cirbp-a – Cold-inducible RNA-binding protein A, Xenopus laevis

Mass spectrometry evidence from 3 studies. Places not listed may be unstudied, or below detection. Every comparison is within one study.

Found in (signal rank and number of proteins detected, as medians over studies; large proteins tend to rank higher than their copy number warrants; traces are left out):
- oocytes	#580 of 5100 (1 study)

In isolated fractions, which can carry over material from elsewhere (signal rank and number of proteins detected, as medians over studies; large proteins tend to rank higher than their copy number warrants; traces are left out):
- egg extract, sucrose gradient fraction	#17 of 2000 (1 study)

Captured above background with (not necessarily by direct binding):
- CPEB1(6A)-BirA vs BirA alone, both progesterone-treated — BioID streptavidin pull-downs from Xenopus laevis stage VI oocytes — 5.7x (n=2)